**agxta (Alanine--glyoxylate aminotransferase), Danio rerio**

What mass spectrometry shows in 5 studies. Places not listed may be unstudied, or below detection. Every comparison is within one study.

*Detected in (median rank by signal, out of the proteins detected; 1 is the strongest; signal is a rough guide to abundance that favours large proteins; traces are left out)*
- liver — #140 of 3000 (2 studies, 110 to 170)
- larva — #2100 of 6000 (1 study)
- gastrointestinal tract — #1200 of 1700 (1 study)
- larval trunk — #3200 of 5700 (1 study)